## 2-Hydroxyphenylalanine

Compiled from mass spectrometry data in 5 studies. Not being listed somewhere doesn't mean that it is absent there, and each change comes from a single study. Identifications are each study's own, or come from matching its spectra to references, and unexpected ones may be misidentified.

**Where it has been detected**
- uterine fluid (Bos taurus) | 1 study
- blood plasma (Homo sapiens) | 1 study
- liver (Mus musculus) | 1 study
- flag leaf (Triticum aestivum) | 1 study
- stromatolite mat (microbial community) | 1 study

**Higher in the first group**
- flag leaves of bread wheat cultivar Sonalika; high temperature vs control temperature, 7 days: 3.7× (n=6)